# PRDX3 (Thioredoxin-dependent peroxide reductase, mitochondrial) in Homo sapiens (entries 1 to 268 of 1340)

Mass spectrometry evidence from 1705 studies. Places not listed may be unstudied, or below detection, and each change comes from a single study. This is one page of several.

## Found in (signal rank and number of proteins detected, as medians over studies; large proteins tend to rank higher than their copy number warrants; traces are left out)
• induced hepatocytes [rank 4 of 5900 (1 study)]
• OV231 cells [rank 10 of 7200 (1 study)]
• PEO1 cells [rank 17 of 6300 (1 study)]
• mammary xenograft tumor (Homo sapiens with Mus musculus) [rank 22 of 8100 (1 study)]
• hepatocyte-like cells [rank 24 of 3300 (1 study)]
• adrenal gland [rank 39 of 6300 (3 studies, 31 to 50)]
• occipital artery [rank 34 of 4200 (1 study)]
• MDA-MB-415 cells [rank 34 of 4000 (1 study)]
• HEK293 Flp-In cells [rank 50 of 8400 (1 study)]
• SU-DIPGXIII cells [rank 30 of 2600 (1 study)]
• HMC3 cells [rank 55 of 8100 (2 studies, 53 to 57)]
• OV81.2 cells [rank 57 of 7200 (1 study)]
• gastric tumor tissue [rank 28 of 1500 (1 study)]
• pheochromocytoma cells [rank 45 of 3600 (1 study)]
• temporal artery [rank 49 of 4200 (1 study)]
• C3A cells [rank 45 of 3400 (1 study)]
• primary hepatocytes [rank 54 of 4900 (3 studies, 53 to 73)]
• lung adenocarcinoma cells [rank 59 of 5600 (3 studies, 56 to 280)]
• interventricular septum [rank 60 of 5400 (1 study)]
• Flp-In 293 cells [rank 73 of 7700 (1 study)]
• leukemic stem/progenitor cells [rank 74 of 7800 (1 study)]
• cholangiocytes [rank 75 of 7500 (1 study)]
• prostate cancer cells [rank 75 of 7100 (3 studies, 22 to 180)]
• cardiac organoids [rank 66 of 5200 (2 studies, 34 to 98)]
• HepaRG cells [rank 43 of 2200 (3 studies, 37 to 52)]
• AML blasts [rank 70 of 5800 (2 studies, 14 to 130)]
• patient-derived tumoroids [rank 78 of 6600 (1 study)]
• vertebra [rank 74 of 5700 (1 study)]
• mobilized peripheral blood CD34+ cells [rank 90 of 8300 (1 study)]
• pluripotent stem cells [rank 75 of 5600 (1 study)]
• VCaP cells [rank 80 of 6300 (2 studies, 67 to 92)]
• HEK293A cells [rank 67 of 4400 (1 study)]
• CD4+ CAR-T cells [rank 73 of 5100 (1 study)]
• CaOV3 cells [rank 73 of 5000 (1 study)]
• Flp-In T-REx 293 cells [rank 98 of 8300 (1 study)]
• colon goblet cells [rank 89 of 6800 (1 study)]
• myocardium [rank 58 of 2800 (1 study)]
• retinal pigment epithelium [rank 95 of 7100 (1 study)]
• cancer cell lines [rank 96 of 6900 (2 studies, 46 to 150)]
• kidney [rank 62 of 2700 (10 studies, middle half 53 to 110)]
• microglia [rank 100 of 7200 (1 study)]
• skeletal muscle fibers [rank 56 of 2200 (7 studies, 44 to 240)]
• cardiac microtissue [rank 70 of 3300 (1 study)]
• skin tumor [rank 74 of 3500 (2 studies, 50 to 97)]
• sensorimotor cortex [rank 73 of 3200 (1 study)]
• IMR-90 cells [rank 110 of 7500 (1 study)]
• left ventricle [rank 93 of 5000 (5 studies, 18 to 140)]
• lymphoma cell lines [rank 130 of 9100 (1 study)]
• colon cancer cells [rank 100 of 6100 (1 study)]
• Huh7 cells (Homo sapiens with SARS coronavirus) [rank 110 of 6500 (1 study)]
• RD cells [rank 120 of 7700 (2 studies, 100 to 140)]
• T-REx-293 cells [rank 120 of 7100 (2 studies, 70 to 160)]
• prostate tumor orthograft (Homo sapiens with Mus musculus) [rank 76 of 3000 (1 study)]
• choroid plexus organoids [rank 120 of 6300 (1 study)]
• pelvis [rank 110 of 5400 (1 study)]
• intestinal organoid monolayers (Homo sapiens with microbial community) [rank 120 of 6300 (1 study)]
• hepatic progenitor cells [rank 86 of 3400 (1 study)]
• adrenal medulla [rank 73 of 2400 (1 study)]
• OVSAHO cells [rank 100 of 5000 (1 study)]
• blastocyst [rank 110 of 5800 (1 study)]
• middle temporal gyrus [rank 86 of 3200 (1 study)]
• HSC-6 cells [rank 88 of 3200 (1 study)]
• MAST109 cells [rank 140 of 8700 (1 study)]
• peripheral blood AML blasts [rank 120 of 5500 (1 study)]
• skull [rank 100 of 4200 (2 studies, 90 to 120)]
• 451Lu cells [rank 100 of 4000 (1 study)]
• soleus muscle [rank 110 of 4700 (2 studies, 85 to 140)]
• peripheral blood leukocytes [rank 100 of 4100 (1 study)]
• PSN1 cells [rank 150 of 8900 (1 study)]
• adipose tissue mast cells [rank 89 of 3000 (1 study)]
• AML cells [rank 120 of 5800 (4 studies, 69 to 190)]
• Huh7 cells (Homo sapiens with MERS coronavirus) [rank 140 of 6900 (1 study)]
• transplanted colon organoids [rank 110 of 4700 (1 study)]
• IGROV1 cells [rank 120 of 5200 (1 study)]
• MV4-11 cells [rank 130 of 6300 (6 studies, 33 to 290)]
• induced neurons [rank 130 of 5900 (5 studies, 51 to 620)]
• Mast97 cells [rank 160 of 8700 (1 study)]
• germinal vesicle oocytes [rank 130 of 6000 (1 study)]
• liver metastasis [rank 140 of 7000 (1 study)]
• Huh-7 Lunet cells [rank 88 of 2700 (1 study)]
• heart [rank 83 of 2400 (6 studies, 47 to 190)]
• 2-cell embryo [rank 130 of 6100 (1 study)]
• dentate gyrus [rank 120 of 4900 (1 study)]
• monocytes (Homo sapiens with Zika virus) [rank 92 of 2800 (1 study)]
• exocrine pancreas [rank 130 of 5800 (2 studies, 110 to 150)]
• KCNR cells [rank 170 of 8700 (1 study)]
• peripheral blood leukemia cells [rank 140 of 5600 (3 studies, 120 to 180)]
• DKFZ-BT66 cells [rank 140 of 5700 (1 study)]
• granulosa cells [rank 120 of 4000 (4 studies, 54 to 180)]
• ML-2 cells [rank 140 of 5800 (1 study)]
• SK-MEL-2 cells [rank 150 of 6600 (1 study)]
• CA1 region of hippocampus [rank 140 of 5300 (1 study)]
• NCI-H660 cells [rank 180 of 9500 (1 study)]
• D283 Med cells [rank 180 of 9600 (1 study)]
• heart left ventricle [rank 100 of 3100 (5 studies, 61 to 440)]
• Purkinje cells [rank 110 of 3400 (1 study)]
• H441 cells [rank 160 of 7600 (3 studies, 130 to 200)]
• DU145 cells [rank 150 of 6200 (2 studies, 100 to 190)]
• BE(2)-C cells [rank 140 of 5400 (2 studies, 120 to 160)]
• CD8+ T cell clones [rank 100 of 2800 (1 study)]
• 293T cells (Homo sapiens with Severe acute respiratory syndrome coronavirus 2) [rank 170 of 7600 (1 study)]
• brainstem organoids [rank 110 of 3000 (1 study)]
• pancreatic β-like cell spheroids [rank 94 of 2400 (1 study)]
• Calu-3 cells [rank 170 of 7400 (2 studies, 120 to 220)]
• MEG-01 cells [rank 170 of 7300 (2 studies)]
• bone marrow leukemic blasts [rank 94 of 2200 (1 study)]
• prostate cancer organoids [rank 170 of 7100 (1 study)]
• right atrial appendage [rank 130 of 3900 (1 study)]
• HepG2 cells [rank 150 of 5700 (22 studies, middle half 78 to 200)]
• LNCaP cells [rank 140 of 5000 (8 studies, middle half 63 to 180)]
• OVCAR-3 cells [rank 180 of 7300 (3 studies, 16 to 290)]
• SEM cells [rank 190 of 8100 (1 study)]
• stem cell-derived cardiomyocyte aggregates [rank 130 of 4000 (1 study)]
• ACHN cells [rank 120 of 3400 (1 study)]
• Kasumi-1 cells [rank 140 of 4500 (3 studies, 120 to 300)]
• temporal cortex [rank 140 of 4800 (2 studies, 120 to 170)]
• gastric tumor tissue immune cells [rank 85 of 1600 (1 study)]
• BT12 cells [rank 100 of 2400 (1 study)]
• CD34+ hematopoietic stem/progenitor cells [rank 180 of 7000 (1 study)]
• LP-1 cells [rank 190 of 8100 (1 study)]
• NCI-H2030 cells [rank 160 of 5600 (2 studies, 110 to 210)]
• stem cell-derived islets [rank 150 of 4700 (1 study)]
• neural stem cells [rank 200 of 8400 (2 studies, 47 to 340)]
• HCT-15 cells [rank 160 of 5900 (2 studies, 110 to 220)]
• ME-1 cells [rank 160 of 5800 (1 study)]
• medulla oblongata [rank 120 of 2900 (1 study)]
• mature monocyte-derived dendritic cells (Homo sapiens with human herpesvirus 2) [rank 130 of 3800 (1 study)]
• bone marrow [rank 130 of 3800 (2 studies, 92 to 180)]
• RH36 cells [rank 140 of 4300 (1 study)]
• LX-2 cells [rank 180 of 7300 (2 studies, 130 to 240)]
• CD4+ T cells [rank 110 of 2700 (5 studies, 66 to 660)]
• Huh7 cells [rank 180 of 6900 (13 studies, middle half 150 to 280)]
• HT-29 cells [rank 180 of 7100 (6 studies, 140 to 950)]
• cerebral organoids [rank 160 of 5400 (9 studies, middle half 130 to 270)]
• hCMEC/D3 cells [rank 160 of 5500 (2 studies, 120 to 200)]
• monocyte-derived mature dendritic cells (Homo sapiens with Human alphaherpesvirus 2) [rank 140 of 3900 (1 study)]
• monocyte-derived mature dendritic cells [rank 140 of 3900 (1 study)]
• MM6 cells [rank 170 of 5900 (1 study)]
• skin mast cells [rank 120 of 2900 (1 study)]
• iPSC-derived astrocytes [rank 180 of 6800 (4 studies, 54 to 410)]
• kidney organoids [rank 140 of 3800 (2 studies, 100 to 170)]
• gastric cancer cell lines [rank 190 of 7500 (1 study)]
• liver [rank 150 of 4700 (21 studies, middle half 79 to 240)]
• jejunal enteroids [rank 180 of 6700 (1 study)]
• tumor-associated macrophages [rank 150 of 4700 (2 studies, 22 to 290)]
• SaOS-2 cells [rank 170 of 5400 (2 studies, 82 to 250)]
• LS180 cells [rank 240 of 11000 (1 study)]
• mature monocyte-derived dendritic cells [rank 140 of 3800 (1 study)]
• NB4 cells [rank 160 of 4900 (2 studies, 160 to 170)]
• limbal epithelial stem cells [rank 150 of 4100 (1 study)]
• enteroids [rank 180 of 6300 (1 study)]
• iPSC-derived endothelial cells [rank 190 of 6700 (1 study)]
• CD8+ CAR-T cells [rank 180 of 6400 (1 study)]
• jejunal enterocytes [rank 180 of 6200 (1 study)]
• LGG275 astrocytoma cells [rank 170 of 5300 (1 study)]
• Mono-Mac-6 cells [rank 180 of 6000 (1 study)]
• SW48 cells [rank 140 of 3400 (1 study)]
• 1411H cells [rank 110 of 2100 (1 study)]
• OMM2.5 cells [rank 140 of 3400 (1 study)]
• THP-1 cells (Homo sapiens with Mycobacterium marinum) [rank 130 of 3100 (1 study)]
• IMR-32 cells [rank 130 of 3200 (1 study)]
• OMM2.3 cells [rank 140 of 3300 (1 study)]
• LUHMES cells [rank 160 of 4700 (2 studies, 150 to 180)]
• iPSC-derived neurons [rank 200 of 6800 (6 studies, 130 to 1400)]
• AC16 cells [rank 190 of 6500 (2 studies, 130 to 260)]
• alveolar type 2 epithelial cells [rank 120 of 2600 (1 study)]
• iPSC-derived podocytes [rank 140 of 3400 (1 study)]
• HEK293 cells [rank 180 of 5400 (53 studies, middle half 100 to 270)]
• KURAMOCHI cells [rank 170 of 5100 (1 study)]
• OPM-2 cells [rank 220 of 8100 (1 study)]
• OVCAR-8 cells [rank 190 of 6000 (3 studies, 91 to 1000)]
• A549-ACE2 cells (Homo sapiens with Severe acute respiratory syndrome coronavirus 2) [rank 180 of 5700 (3 studies, 180 to 480)]
• monocyte-derived mature dendritic cells (Homo sapiens with Human alphaherpesvirus 1) [rank 150 of 3900 (1 study)]
• JHOC-5 cells [rank 200 of 6900 (2 studies, 120 to 280)]
• HCT116 cells [rank 180 of 5100 (34 studies, middle half 130 to 280)]
• hepatocyte spheroids [rank 140 of 3200 (3 studies, 47 to 320)]
• HMy2.C1R cells [rank 220 of 7700 (1 study)]
• acute myeloid leukemia cells [rank 160 of 4300 (1 study)]
• thyroid gland [rank 160 of 4000 (3 studies, 95 to 500)]
• medulloblastoma [rank 220 of 7700 (2 studies, 200 to 240)]
• iPSC-derived cardiomyocytes [rank 170 of 4600 (8 studies, middle half 120 to 280)]
• SeAx cells [rank 150 of 3500 (1 study)]
• brown adipocytes [rank 140 of 3100 (1 study)]
• ReN-derived astrocytes [rank 120 of 2300 (1 study)]
• pancreatic duct-like organoids [rank 180 of 5200 (2 studies, 110 to 250)]
• endothelial colony forming cells [rank 230 of 8300 (1 study)]
• EOL-1 cells [rank 200 of 5900 (1 study)]
• iPSC-derived dopaminergic neurons [rank 240 of 8800 (1 study)]
• pancreatic cancer cell lines [rank 150 of 3500 (1 study)]
• A2780 cells [rank 200 of 6100 (4 studies, 110 to 300)]
• iPSC-derived cardiac cells [rank 220 of 6800 (1 study)]
• brain organoids (Homo sapiens with Oropouche virus) [rank 190 of 5200 (1 study)]
• ES-2 cells [rank 180 of 4800 (1 study)]
• THP-1 cells (Homo sapiens with Semliki Forest virus) [rank 180 of 4900 (1 study)]
• EBC-1 cells [rank 190 of 5000 (2 studies, 150 to 230)]
• iPSC-derived microglia [rank 180 of 4800 (4 studies, 80 to 240)]
• anterior lens capsule [rank 200 of 5500 (1 study)]
• brain parenchyma [rank 64 of 570 (1 study)]
• ChiPS4 cells [rank 170 of 3900 (1 study)]
• astrocytes [rank 170 of 4000 (3 studies, 160 to 350)]
• SK-N-SH cells [rank 160 of 3300 (1 study)]
• pericytes (Homo sapiens with Human immunodeficiency virus 1 with Severe acute respiratory syndrome coronavirus 2) [rank 220 of 6500 (1 study)]
• monocytes [rank 150 of 2900 (4 studies, 87 to 360)]
• paraganglioma [rank 160 of 3500 (1 study)]
• 22Rv1 cells [rank 190 of 5100 (9 studies, middle half 140 to 330)]
• NB1 cells [rank 250 of 8300 (2 studies, 65 to 430)]
• MDA-MB-231-LM2 cells [rank 200 of 5600 (1 study)]
• Huh7 xenograft tumor (Homo sapiens with Mus musculus) [rank 180 of 4400 (1 study)]
• KG-1 cells [rank 210 of 6000 (1 study)]
• PL45 cells [rank 140 of 2500 (1 study)]
• A549-ACE2 cells (Homo sapiens with Severe acute respiratory syndrome-related coronavirus) [rank 210 of 5700 (1 study)]
• bone marrow reticulocytes [rank 120 of 1700 (1 study)]
• SK-BR-3 cells [rank 210 of 5600 (3 studies, 190 to 340)]
• temporal lobe [rank 170 of 3800 (1 study)]
• memory T cells [rank 210 of 5500 (1 study)]
• SW620 cells [rank 200 of 5000 (6 studies, 150 to 490)]
• HEK293T cells [rank 200 of 4900 (49 studies, middle half 140 to 360)]
• AGS cells [rank 200 of 5300 (3 studies, 130 to 580)]
• medulloblastoma tumor [rank 260 of 8300 (1 study)]
• kidney tubules [rank 200 of 5000 (1 study)]
• pericytes [rank 230 of 6500 (1 study)]
• PLB-985 cells [rank 220 of 5900 (1 study)]
• SCC-25 cells [rank 160 of 3300 (1 study)]
• pancreatic tumor epithelium [rank 160 of 3200 (1 study)]
• LPS141 cells [rank 230 of 6600 (1 study)]
• occipital cortex [rank 180 of 3800 (1 study)]
• MEL202 R625G-DEG cells [rank 250 of 7900 (1 study)]
• OCI-AML2 cells [rank 210 of 5200 (2 studies, 170 to 240)]
• lung alveoli [rank 120 of 1700 (1 study)]
• amygdala [rank 120 of 1700 (1 study)]
• TT cells [rank 260 of 8100 (1 study)]
• CHLA-266 cells [rank 150 of 2700 (1 study)]
• endometrium [rank 180 of 4000 (1 study)]
• 143B cells [rank 200 of 4500 (1 study)]
• Calu-3 cells (Homo sapiens with Severe acute respiratory syndrome coronavirus 2) [rank 250 of 7400 (4 studies, 180 to 1400)]
• HCC1937 cells [rank 190 of 4100 (1 study)]
• iPSC-derived myoblasts [rank 220 of 5700 (1 study)]
• CuFi-5 cells [rank 180 of 3700 (1 study)]
• SNU-C5 cells (Homo sapiens with Escherichia coli) [rank 280 of 9100 (1 study)]
• A549 cells (Homo sapiens with Influenza A virus) [rank 250 of 7100 (4 studies, 210 to 610)]
• CD4+CCR6+ T cells [rank 210 of 5000 (1 study)]
• pancreatic ductal adenocarcinoma xenograft (Homo sapiens with Mus musculus) [rank 160 of 2800 (1 study)]
• DKFZ-BT40 cells [rank 220 of 5600 (1 study)]
• left atrium [rank 220 of 5300 (1 study)]
• hippocampus [rank 190 of 4100 (4 studies, 140 to 300)]
• entorhinal cortex [rank 210 of 4800 (1 study)]
• perirhinal cortex [rank 210 of 4900 (1 study)]
• LM3 cells [rank 220 of 5300 (1 study)]
• PANC-1 cells [rank 180 of 3800 (10 studies, middle half 130 to 200)]
• hippocampal graft (Homo sapiens with Mus musculus) [rank 260 of 7600 (1 study)]
• astrocytes (Homo sapiens with Human immunodeficiency virus 1 with Severe acute respiratory syndrome coronavirus 2) [rank 220 of 5600 (1 study)]
• A549-ACE2 cells [rank 220 of 5700 (3 studies, 180 to 440)]
• SET-2 cells [rank 230 of 5900 (1 study)]
• iPSC-derived cardiomyocyte differentiation culture [rank 200 of 4400 (1 study)]
• SCaBER cells [rank 220 of 5400 (1 study)]
• LS174T cells [rank 210 of 4700 (2 studies, 190 to 220)]
• NCI-H23 cells [rank 220 of 5400 (2 studies, 89 to 360)]
• type 2 skeletal muscle fibers [rank 130 of 1900 (1 study)]
• glioma stem cells [rank 260 of 7000 (3 studies, 130 to 440)]
• OE19 cells [rank 170 of 3200 (1 study)]
• SK-N-SH cells (Homo sapiens with Japanese encephalitis virus) [rank 170 of 3200 (1 study)]
• monocyte-derived macrophages [rank 180 of 3400 (11 studies, middle half 110 to 270)]
• SNU-C5 cells [rank 280 of 8000 (1 study)]
• skin-derived mast cells [rank 200 of 4100 (1 study)]
• colorectal adenoma [rank 220 of 5200 (2 studies, 130 to 310)]
• macrophages [rank 190 of 3600 (2 studies, 180 to 190)]
• pericytes (Homo sapiens with Severe acute respiratory syndrome coronavirus 2) [rank 250 of 6500 (1 study)]
• jejunal mucosa [rank 250 of 6400 (1 study)]